Title: Clk1 dual-specificity kinase in Rattus norvegicus

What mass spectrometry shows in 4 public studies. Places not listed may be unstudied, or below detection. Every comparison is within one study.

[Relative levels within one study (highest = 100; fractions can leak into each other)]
- fractions of INS-1E cells: nucleus 100, whole 9, membranes 5

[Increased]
- 3 days of differentiation vs undifferentiated myoblasts — membrane-enriched fraction of rat L6 myoblast cell line differentiated into myotubes — 1.6-fold (n=3)
- iE-DAP with CDX vs iE-DAP alone — rat alveolar macrophage NR8383 cells — 2.4-fold (n=4)

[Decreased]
- iE-DAP (24 h) vs untreated — rat alveolar macrophage NR8383 cells — 1.7-fold (n=4)

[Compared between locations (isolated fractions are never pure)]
- nucleus vs total lysate — Rattus norvegicus INS-1E cells — 11-fold higher (n=3)

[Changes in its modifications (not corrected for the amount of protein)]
- S340 phosphorylation (D4ADG3): hyperosmotic stress vs untreated — differentiated rat L6 myotubes — 1.8-fold higher (n=3)